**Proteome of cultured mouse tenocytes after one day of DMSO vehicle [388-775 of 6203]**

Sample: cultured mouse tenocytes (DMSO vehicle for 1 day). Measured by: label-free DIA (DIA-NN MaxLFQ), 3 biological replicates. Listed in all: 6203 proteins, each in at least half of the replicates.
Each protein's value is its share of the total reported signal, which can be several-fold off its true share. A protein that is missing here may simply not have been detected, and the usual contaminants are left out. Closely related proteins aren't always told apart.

Gene,Protein,Amount (ppm),Seen in
Myo1c,Unconventional myosin-Ic,480,3/3
Sars1,"Serine--tRNA ligase, cytoplasmic",480,3/3
Txnrd1,"Thioredoxin reductase 1, cytoplasmic",480,3/3
Eno3,Beta-enolase,480,3/3
Tubb2a,Tubulin beta-2A chain,480,3/3
Mtap,S-methyl-5'-thioadenosine phosphorylase,480,3/3
Tubb6,Tubulin beta-6 chain,480,3/3
Sumo3,Small ubiquitin-related modifier 3,480,3/3
Hook2,Protein Hook homolog 2,480,3/3
Ptms,Parathymosin,480,3/3
Septin2,Septin-2,480,3/3
Pdcd6ip,Programmed cell death 6-interacting protein,470,3/3
Arf4,ADP-ribosylation factor 4,470,3/3
Pcbp1,Poly(rC)-binding protein 1,470,3/3
Ppp2r1a,Serine/threonine-protein phosphatase 2A 65 kDa regulatory subunit A alpha isoform,470,3/3
Txn,Thioredoxin,470,3/3
Paics,Bifunctional phosphoribosylaminoimidazole carboxylase/phosphoribosylaminoimidazole succinocarboxamide synthetase,470,3/3
Ganab,Neutral alpha-glucosidase AB,470,3/3
Psmc2,26S proteasome regulatory subunit 7,470,3/3
Cnn2,Calponin-2,470,3/3
Gnb1,Guanine nucleotide-binding protein G(I)/G(S)/G(T) subunit beta-1,470,3/3
St13,Hsc70-interacting protein,470,3/3
Psmb6,Proteasome subunit beta type-6,470,3/3
Hnrnph1,Heterogeneous nuclear ribonucleoprotein H,470,3/3
Psmc5,26S proteasome regulatory subunit 8,470,3/3
Cnbp,CCHC-type zinc finger nucleic acid binding protein,470,3/3
Eif3j1/Eif3j2,Eukaryotic translation initiation factor 3 subunit J-A,460,3/3
Hsph1,Heat shock protein 105 kDa,460,3/3
Rcn1,Reticulocalbin-1,460,3/3
Copb2,Coatomer subunit beta',460,3/3
Rps24,Small ribosomal subunit protein eS24,460,3/3
Psat1,Phosphoserine aminotransferase,460,3/3
Ephx1,Epoxide hydrolase 1,460,3/3
Eif2s1,Eukaryotic translation initiation factor 2 subunit 1,460,3/3
Eif3e,Eukaryotic translation initiation factor 3 subunit E,460,3/3
Rbmxl1,"RNA binding motif protein, X-linked-like-1",460,3/3
Lrp1,Prolow-density lipoprotein receptor-related protein 1,450,3/3
Lima1,LIM domain and actin-binding protein 1,450,3/3
Cast,Calpastatin,450,3/3
Etf1,Eukaryotic peptide chain release factor subunit 1,450,3/3
Coro1c,Coronin-1C,450,3/3
Psmc6,26S proteasome regulatory subunit 10B,450,3/3
Mydgf,Myeloid-derived growth factor,450,3/3
Hm13,Signal peptide peptidase,440,3/3
Ruvbl1,RuvB-like 1,440,3/3
Ssr1,Translocon-associated protein subunit alpha,440,3/3
Psmd11,26S proteasome non-ATPase regulatory subunit 11,440,3/3
Impdh2,Inosine-5'-monophosphate dehydrogenase 2,440,3/3
Map1b,Microtubule-associated protein 1B,440,3/3
Rab1b,Ras-related protein Rab-1B,440,3/3
Cdc37,Hsp90 co-chaperone Cdc37,430,3/3
Ola1,Obg-like ATPase 1,430,3/3
Aars1,"Alanine--tRNA ligase, cytoplasmic",430,3/3
Dnaja2,DnaJ homolog subfamily A member 2,430,3/3
Acly,ATP-citrate synthase,430,3/3
Rab18,Ras-related protein Rab-18,430,3/3
Snrpd3,Small nuclear ribonucleoprotein Sm D3,430,3/3
Copg1,Coatomer subunit gamma-1,430,3/3
Sucla2,"Succinate--CoA ligase [ADP-forming] subunit beta, mitochondrial",430,3/3
Psmd2,26S proteasome non-ATPase regulatory subunit 2,430,3/3
Psma2,Proteasome subunit alpha type-2,430,3/3
Trim28,Transcription intermediary factor 1-beta,420,3/3
Oat,"Ornithine aminotransferase, mitochondrial",420,3/3
Nudc,Nuclear migration protein nudC,420,3/3
Psmd7,26S proteasome non-ATPase regulatory subunit 7,420,3/3
Pafah1b1,Platelet-activating factor acetylhydrolase IB subunit beta,420,3/3
Cand1,Cullin-associated NEDD8-dissociated protein 1,420,3/3
Nme1,Nucleoside diphosphate kinase A,420,3/3
Mthfd1,"C-1-tetrahydrofolate synthase, cytoplasmic",420,3/3
Oxct1,"Succinyl-CoA:3-ketoacid coenzyme A transferase 1, mitochondrial",420,3/3
Myadm,Myeloid-associated differentiation marker,420,3/3
Arl6ip5,PRA1 family protein 3,420,3/3
Idh1,Isocitrate dehydrogenase [NADP] cytoplasmic,420,3/3
Ddx39b,Spliceosome RNA helicase Ddx39b,420,3/3
Lman2,Vesicular integral-membrane protein VIP36,420,3/3
Ssb,Lupus La protein homolog,420,3/3
Eprs1,Bifunctional glutamate/proline--tRNA ligase,420,3/3
Cacybp,Calcyclin-binding protein,410,3/3
Mybbp1a,Myb-binding protein 1A,410,3/3
Khdrbs1,"KH domain-containing, RNA-binding, signal transduction-associated protein 1",410,3/3
Ap2b1,AP-2 complex subunit beta,410,3/3
Cbx3,Chromobox protein homolog 3,410,3/3
Ergic1,Endoplasmic reticulum-Golgi intermediate compartment protein 1,410,3/3
Eif3g,Eukaryotic translation initiation factor 3 subunit G,410,3/3
Myl6,Myosin light polypeptide 6,410,3/3
Col5a1,Collagen alpha-1(V) chain,410,3/3
Fhl2,Four and a half LIM domains protein 2,400,3/3
Cdk1,Cyclin-dependent kinase 1,400,3/3
Ccn1,CCN family member 1,400,3/3
Hadhb,"Trifunctional enzyme subunit beta, mitochondrial",400,3/3
Gna11,Guanine nucleotide-binding protein subunit alpha-11,400,3/3
Cpne1,Copine-1,400,3/3
Srsf6,Serine/arginine-rich splicing factor 6,400,3/3
Psmb5,Proteasome subunit beta type-5,400,3/3
Hk1,Hexokinase-1,400,3/3
Rbbp7,Histone-binding protein RBBP7,390,3/3
Fbl,rRNA 2'-O-methyltransferase fibrillarin,390,3/3
Uck2,Uridine-cytidine kinase 2,390,3/3
Sptbn1,"Spectrin beta chain, non-erythrocytic 1",390,3/3
Marcks,Myristoylated alanine-rich C-kinase substrate,390,3/3
Phb1,Prohibitin 1,390,3/3
Hars1,"Histidine--tRNA ligase, cytoplasmic",390,3/3
Wdr45b,WD repeat domain phosphoinositide-interacting protein 3,390,3/3
Dlat,"Dihydrolipoyllysine-residue acetyltransferase component of pyruvate dehydrogenase complex, mitochondrial",390,3/3
Vps35,Vacuolar protein sorting-associated protein 35,390,3/3
Dars1,"Aspartate--tRNA ligase, cytoplasmic",390,3/3
Rangap1,Ran GTPase-activating protein 1,390,3/3
Acot7,Cytosolic acyl coenzyme A thioester hydrolase,390,3/3
Arpc5,Actin-related protein 2/3 complex subunit 5,390,3/3
Sh3kbp1,SH3 domain-containing kinase-binding protein 1,380,3/3
Eif6,Eukaryotic translation initiation factor 6,380,3/3
Acat1,"Acetyl-CoA acetyltransferase, mitochondrial",380,3/3
Lmnb1,Lamin-B1,380,3/3
Eml6,Echinoderm microtubule-associated protein-like 6,380,2/3
Tmed9,Transmembrane emp24 domain-containing protein 9,380,3/3
Psmd4,26S proteasome non-ATPase regulatory subunit 4,370,3/3
Twf1,Twinfilin-1,370,3/3
Aqp1,Aquaporin-1,370,3/3
Kars1,Lysine--tRNA ligase,370,3/3
Nono,Non-POU domain-containing octamer-binding protein,370,3/3
Rdx,Radixin,370,3/3
Ppid,Peptidyl-prolyl cis-trans isomerase D,370,3/3
Rab6a,Ras-related protein Rab-6A,370,3/3
Eif3i,Eukaryotic translation initiation factor 3 subunit I,370,3/3
Sec31a,Protein transport protein Sec31A,370,3/3
Tufm,"Elongation factor Tu, mitochondrial",370,3/3
Ptgis,Prostacyclin synthase,370,3/3
Hprt1,Hypoxanthine-guanine phosphoribosyltransferase,370,3/3
Eif4b,Eukaryotic translation initiation factor 4B,370,3/3
Csde1,Cold shock domain-containing protein E1,360,3/3
Copb1,Coatomer subunit beta,360,3/3
Atp1b3,Sodium/potassium-transporting ATPase subunit beta-3,360,3/3
Psma5,Proteasome subunit alpha type-5,360,3/3
Psmb1,Proteasome subunit beta type-1,360,3/3
Tubb4b,Tubulin beta-4B chain,360,2/3
Mapk1,Mitogen-activated protein kinase 1,360,3/3
P4ha2,Prolyl 4-hydroxylase subunit alpha-2,360,3/3
Rab35,Ras-related protein Rab-35,360,3/3
Hadha,"Trifunctional enzyme subunit alpha, mitochondrial",360,3/3
Uso1,General vesicular transport factor p115,360,3/3
Ptgs2,Prostaglandin G/H synthase 2,360,3/3
Hsd17b12,Very-long-chain 3-oxoacyl-CoA reductase,360,3/3
Cse1l,Exportin-2,350,3/3
U2af2,Splicing factor U2AF 65 kDa subunit,350,3/3
Cdv3,Protein CDV3,350,3/3
Dlst,"Dihydrolipoyllysine-residue succinyltransferase component of 2-oxoglutarate dehydrogenase complex, mitochondrial",350,3/3
Psmb7,Proteasome subunit beta type-7,350,3/3
Hadh,"Hydroxyacyl-coenzyme A dehydrogenase, mitochondrial",350,3/3
U2af1,Splicing factor U2AF 35 kDa subunit,350,3/3
Impa1,Inositol monophosphatase 1,350,3/3
Psmd1,26S proteasome non-ATPase regulatory subunit 1,350,3/3
Srsf7,Serine/arginine-rich splicing factor 7,350,3/3
Ddb1,DNA damage-binding protein 1,350,3/3
Pdap1,28 kDa heat- and acid-stable phosphoprotein,350,3/3
Fau,Ubiquitin-like FUBI-ribosomal protein eS30 fusion protein,350,3/3
Eif3h,Eukaryotic translation initiation factor 3 subunit H,350,3/3
Atp5if1,"ATPase inhibitor, mitochondrial",350,3/3
Snx9,Sorting nexin-9,340,3/3
Ptgs1,Prostaglandin G/H synthase 1,340,3/3
Btf3,Transcription factor BTF3,340,3/3
Prpf19,Pre-mRNA-processing factor 19,340,3/3
Tagln2,Transgelin-2,340,3/3
Lpp,Lipoma-preferred partner homolog,340,3/3
Mrc2,C-type mannose receptor 2,340,3/3
Eif3d,Eukaryotic translation initiation factor 3 subunit D,340,3/3
Api5,Apoptosis inhibitor 5,340,3/3
Gstm1,Glutathione S-transferase Mu 1,340,3/3
Sdha,"Succinate dehydrogenase [ubiquinone] flavoprotein subunit, mitochondrial",340,3/3
Coro1b,Coronin-1B,330,3/3
H1-0,Histone H1.0,330,3/3
Eif3c,Eukaryotic translation initiation factor 3 subunit C,330,3/3
Eif3b,Eukaryotic translation initiation factor 3 subunit B,330,3/3
G6pdx,Glucose-6-phosphate 1-dehydrogenase X,330,3/3
Mtdh,Protein LYRIC,330,3/3
Dync1i2,Cytoplasmic dynein 1 intermediate chain 2,330,3/3
Idh2,"Isocitrate dehydrogenase [NADP], mitochondrial",330,3/3
Adk,Adenosine kinase,330,3/3
Psmc3,26S proteasome regulatory subunit 6A,330,3/3
Erp29,Endoplasmic reticulum resident protein 29,330,3/3
Gart,Trifunctional purine biosynthetic protein adenosine-3,330,3/3
Bsg,Basigin,330,3/3
Pnp,Purine nucleoside phosphorylase,330,3/3
Zyx,Zyxin,320,3/3
Txnl1,Thioredoxin-like protein 1,320,3/3
Gns,N-acetylglucosamine-6-sulfatase,320,3/3
Zmpste24,CAAX prenyl protease 1 homolog,320,3/3
Cox6c,Cytochrome c oxidase subunit 6C,320,3/3
H1-1,Histone H1.1,320,3/3
Ruvbl2,RuvB-like 2,320,3/3
Hspe1,"10 kDa heat shock protein, mitochondrial",320,3/3
Akr1a1,Aldo-keto reductase family 1 member A1,320,3/3
Stt3a,Dolichyl-diphosphooligosaccharide--protein glycosyltransferase subunit STT3A,320,3/3
Rbm8a,RNA-binding protein 8A,320,3/3
Hnrnpul2,Heterogeneous nuclear ribonucleoprotein U-like protein 2,320,3/3
Caprin1,Caprin-1,320,3/3
Gspt1,Eukaryotic peptide chain release factor GTP-binding subunit ERF3A,320,3/3
Asah1,Acid ceramidase,320,3/3
Ipo5,Importin-5,320,3/3
Glrx3,Glutaredoxin-3,320,3/3
Sarnp,SAP domain-containing ribonucleoprotein,310,3/3
Manf,Mesencephalic astrocyte-derived neurotrophic factor,310,3/3
Lap3,Cytosol aminopeptidase,310,3/3
Strap,Serine-threonine kinase receptor-associated protein,310,3/3
Snx5,Sorting nexin-5,310,3/3
Actr1a,Alpha-centractin,310,3/3
Lman1,Protein ERGIC-53,310,3/3
Arhgap42,Rho GTPase-activating protein 42,310,2/3
Arhgap1,Rho GTPase-activating protein 1,310,3/3
Eif4e,Eukaryotic translation initiation factor 4E,310,3/3
Sar1a,Small COPII coat GTPase SAR1A,310,3/3
Cd63,CD63 antigen,310,3/3
U2surp,U2 snRNP-associated SURP motif-containing protein,310,3/3
Aldh2,"Aldehyde dehydrogenase, mitochondrial",310,3/3
Ctps1,CTP synthase 1,310,3/3
Capza2,F-actin-capping protein subunit alpha-2,310,3/3
Ugp2,UTP--glucose-1-phosphate uridylyltransferase,310,3/3
Psmd3,26S proteasome non-ATPase regulatory subunit 3,310,3/3
Tars1,"Threonine--tRNA ligase 1, cytoplasmic",310,3/3
Aprt,Adenine phosphoribosyltransferase,310,3/3
Dld,"Dihydrolipoyl dehydrogenase, mitochondrial",310,3/3
Lars1,"Leucine--tRNA ligase, cytoplasmic",300,3/3
Col6a3,Collagen alpha-3(VI) chain,300,3/3
Apex1,DNA repair nuclease/redox regulator APEX1,300,3/3
Rsu1,Ras suppressor protein 1,300,3/3
Adrm1,Proteasomal ubiquitin receptor ADRM1,300,3/3
Rps28,Small ribosomal subunit protein eS28,300,3/3
Camk2d,Calcium/calmodulin-dependent protein kinase type II subunit delta,300,3/3
Col5a2,Collagen alpha-2(V) chain,300,3/3
Yars1,"Tyrosine--tRNA ligase, cytoplasmic",300,3/3
Atp5po,"ATP synthase peripheral stalk subunit OSCP, mitochondrial",300,3/3
Cox4i1,"Cytochrome c oxidase subunit 4 isoform 1, mitochondrial",300,3/3
Macroh2a1,Core histone macro-H2A.1,300,3/3
Nmt1,Glycylpeptide N-tetradecanoyltransferase 1,300,3/3
Ddah1,"N(G),N(G)-dimethylarginine dimethylaminohydrolase 1",300,3/3
Rad23b,UV excision repair protein RAD23 homolog B,300,3/3
Niban2,Protein Niban 2,300,3/3
Fdps,Farnesyl pyrophosphate synthase,300,3/3
Timp3,Metalloproteinase inhibitor 3,300,3/3
Gsta4,Glutathione S-transferase A4,300,3/3
Pacsin2,Protein kinase C and casein kinase substrate in neurons protein 2,300,3/3
Etfa,"Electron transfer flavoprotein subunit alpha, mitochondrial",300,3/3
Immt,MICOS complex subunit Mic60,300,3/3
Matr3,Matrin-3,300,3/3
Ppp2cb,Serine/threonine-protein phosphatase 2A catalytic subunit beta isoform,290,3/3
Tgm2,Protein-glutamine gamma-glutamyltransferase 2,290,3/3
Slc25a24,Mitochondrial adenyl nucleotide antiporter SLC25A24,290,3/3
Tpp2,Tripeptidyl-peptidase 2,290,3/3
Lrrfip1,Leucine-rich repeat flightless-interacting protein 1,290,3/3
Eif3a,Eukaryotic translation initiation factor 3 subunit A,290,3/3
Psmb4,Proteasome subunit beta type-4,290,3/3
Kif5b,Kinesin-1 heavy chain,290,3/3
Atl3,Atlastin-3,290,3/3
Rsl1d1,Ribosomal L1 domain-containing protein 1,290,3/3
Glg1,Golgi apparatus protein 1,290,3/3
Rab10,Ras-related protein Rab-10,290,3/3
Sec11a,Signal peptidase complex catalytic subunit SEC11A,290,3/3
Csrp2,Cysteine and glycine-rich protein 2,290,3/3
Sec13,Protein SEC13 homolog,290,3/3
Farsb,Phenylalanine--tRNA ligase beta subunit,290,3/3
Fstl1,Follistatin-related protein 1,290,3/3
Ubxn2b,UBX domain-containing protein 2B,290,3/3
Ube2m,NEDD8-conjugating enzyme Ubc12,290,3/3
Atp6v1a,V-type proton ATPase catalytic subunit A,290,3/3
Eif4h,Eukaryotic translation initiation factor 4H,290,3/3
Sub1,Activated RNA polymerase II transcriptional coactivator p15,290,3/3
Decr1,"2,4-dienoyl-CoA reductase [(3E)-enoyl-CoA-producing], mitochondrial",290,3/3
Prkar1a,cAMP-dependent protein kinase type I-alpha regulatory subunit,290,3/3
Dnajb11,DnaJ homolog subfamily B member 11,290,3/3
Fermt2,Fermitin family homolog 2,290,3/3
Epha2,Ephrin type-A receptor 2,280,3/3
Prdx3,"Thioredoxin-dependent peroxide reductase, mitochondrial",280,3/3
Anxa4,Annexin A4,280,3/3
Pak2,Serine/threonine-protein kinase PAK 2,280,3/3
Ak1,Adenylate kinase isoenzyme 1,280,3/3
Lox,Protein-lysine 6-oxidase,280,3/3
Usp14,Ubiquitin carboxyl-terminal hydrolase 14,280,3/3
Actbl2,Beta-actin-like protein 2,280,3/3
Sec22b,Vesicle-trafficking protein SEC22b,280,3/3
Prep,Prolyl endopeptidase,280,3/3
Pdhb,"Pyruvate dehydrogenase E1 component subunit beta, mitochondrial",280,3/3
Cpne3,Copine-3,280,3/3
Cat,Catalase,280,3/3
Rras2,Ras-related protein R-Ras2,280,3/3
Uggt1,UDP-glucose:glycoprotein glucosyltransferase 1,280,3/3
Prdx6,Peroxiredoxin-6,280,3/3
Raly,RNA-binding protein Raly,280,3/3
Tma7,Translation machinery-associated protein 7,280,3/3
Gdi1,Rab GDP dissociation inhibitor alpha,270,3/3
Ddx21,Nucleolar RNA helicase 2,270,3/3
Huwe1,E3 ubiquitin-protein ligase HUWE1,270,3/3
Bgn,Biglycan,270,3/3
Rtn3,Reticulon-3,270,3/3
Fkbp3,Peptidyl-prolyl cis-trans isomerase FKBP3,270,3/3
Mtco2,Cytochrome c oxidase subunit 2,270,3/3
Eif4g2,Eukaryotic translation initiation factor 4 gamma 2,270,3/3
Wars1,"Tryptophan--tRNA ligase, cytoplasmic",270,3/3
Ide,Insulin-degrading enzyme,270,3/3
Itga5,Integrin alpha-5,270,3/3
Hsd17b4,Peroxisomal multifunctional enzyme type 2,270,3/3
Rala,Ras-related protein Ral-A,270,3/3
Ilk,Scaffold protein ILK,270,3/3
Pdlim1,PDZ and LIM domain protein 1,270,3/3
Gja1,Gap junction alpha-1 protein,270,3/3
Ogdh,2-oxoglutarate dehydrogenase complex component E1,270,3/3
Eif5,Eukaryotic translation initiation factor 5,270,3/3
Anxa7,Annexin A7,270,3/3
Tmed5,Transmembrane emp24 domain-containing protein 5,270,3/3
Erp44,Endoplasmic reticulum resident protein 44,270,3/3
Dnaja1,DnaJ homolog subfamily A member 1,270,3/3
Col12a1,Collagen alpha-1(XII) chain,270,3/3
Ldlr,Low-density lipoprotein receptor,270,3/3
Acot9,"Acyl-coenzyme A thioesterase 9, mitochondrial",270,3/3
Abce1,ATP-binding cassette sub-family E member 1,270,3/3
Iars1,"Isoleucine--tRNA ligase, cytoplasmic",270,3/3
Asns,Asparagine synthetase [glutamine-hydrolyzing],270,3/3
Tecr,Very-long-chain enoyl-CoA reductase,260,3/3
Epb41l2,Band 4.1-like protein 2,260,3/3
Ppp1ca,Serine/threonine-protein phosphatase PP1-alpha catalytic subunit,260,3/3
Dpp3,Dipeptidyl peptidase 3,260,3/3
Psmd6,26S proteasome non-ATPase regulatory subunit 6,260,3/3
Ehd1,EH domain-containing protein 1,260,3/3
Snx2,Sorting nexin-2,260,3/3
Itgav,Integrin alpha-V,260,3/3
Ltbp3,Latent-transforming growth factor beta-binding protein 3,260,3/3
Man2a1,Alpha-mannosidase 2,260,3/3
Rtcb,RNA-splicing ligase RtcB homolog,260,3/3
Ap2a2,AP-2 complex subunit alpha-2,260,3/3
Hmgb2,High mobility group protein B2,260,3/3
Tmem43,Transmembrane protein 43,260,3/3
Pdlim7,PDZ and LIM domain protein 7,260,3/3
Afg2a,ATPase family gene 2 protein homolog A,260,3/3
Magoh,Protein mago nashi homolog,260,3/3
Acaa1a,"3-ketoacyl-CoA thiolase A, peroxisomal",260,3/3
Ttn,Titin,260,3/3
Psmd12,26S proteasome non-ATPase regulatory subunit 12,260,3/3
Me1,NADP-dependent malic enzyme,260,3/3
Sae1,SUMO-activating enzyme subunit 1,250,3/3
Nap1l4,Nucleosome assembly protein 1-like 4,250,3/3
Pard3,Partitioning defective 3 homolog,250,3/3
Ccn2,CCN family member 2,250,3/3
Tfrc,Transferrin receptor protein 1,250,3/3
Ctnna1,Catenin alpha-1,250,3/3
Plod3,Multifunctional procollagen lysine hydroxylase and glycosyltransferase LH3,250,3/3
Map1lc3b,Microtubule-associated protein 1 light chain 3 beta,250,3/3
Aldh18a1,Delta-1-pyrroline-5-carboxylate synthase,250,3/3
Nans,N-acetylneuraminate-9-phosphate synthase,250,3/3
Slc3a2,Amino acid transporter heavy chain SLC3A2,250,3/3
Plod2,"Procollagen-lysine,2-oxoglutarate 5-dioxygenase 2",250,3/3
Maoa,Amine oxidase [flavin-containing] A,250,3/3
Capns1,Calpain small subunit 1,250,3/3
Napa,Alpha-soluble NSF attachment protein,250,3/3
P3h1,Prolyl 3-hydroxylase 1,250,3/3
Tra2b,Transformer-2 protein homolog beta,250,3/3
Thrap3,Thyroid hormone receptor-associated protein 3,250,3/3
Fmr1,Fragile X messenger ribonucleoprotein 1,250,3/3
Bicd2,Protein bicaudal D homolog 2,250,3/3
Rexo2,"Oligoribonuclease, mitochondrial",250,3/3
Pcolce,Procollagen C-endopeptidase enhancer 1,250,3/3
Lta4h,Leukotriene A-4 hydrolase,250,3/3
Ssr4,Translocon-associated protein subunit delta,250,3/3
Crip2,Cysteine-rich protein 2,250,3/3
Galk1,Galactokinase,250,3/3
Ndufa10,"NADH dehydrogenase [ubiquinone] 1 alpha subcomplex subunit 10, mitochondrial",250,3/3
Dnpep,Aspartyl aminopeptidase,240,3/3
Rap1a,Ras-related protein Rap-1A,240,3/3
Nras,GTPase NRas,240,3/3
Emilin2,EMILIN-2,240,3/3
Cspg4,Chondroitin sulfate proteoglycan 4,240,3/3
Pdha1,"Pyruvate dehydrogenase E1 component subunit alpha, somatic form, mitochondrial",240,3/3
Samhd1,Deoxynucleoside triphosphate triphosphohydrolase SAMHD1,240,3/3
Cfl2,Cofilin-2,240,3/3
Pebp1,Phosphatidylethanolamine-binding protein 1,240,3/3
Acadl,"Long-chain specific acyl-CoA dehydrogenase, mitochondrial",240,3/3
Map7d1,MAP7 domain-containing protein 1,240,3/3
Tmpo,"Lamina-associated polypeptide 2, isoforms alpha/zeta",240,3/3
Cmpk1,UMP-CMP kinase,240,3/3
Pgm1,Phosphoglucomutase-1,240,3/3
Tmem109,Voltage-gated monoatomic cation channel TMEM109,240,3/3
Ifitm3,Interferon-induced transmembrane protein 3,240,3/3
Glod4,Glyoxalase domain-containing protein 4,240,3/3
Ranbp2,E3 SUMO-protein ligase RanBP2,240,3/3
Rbbp4,Histone-binding protein RBBP4,240,3/3
Spcs1,Signal peptidase complex subunit 1,240,3/3
Actg2,"Actin, gamma-enteric smooth muscle",240,3/3
Calm1/Calm2/Calm3,Calmodulin-1,240,3/3
Mvp,Major vault protein,240,3/3
Praf2,PRA1 family protein 2,240,3/3
Atxn2l,Ataxin-2-like protein,240,3/3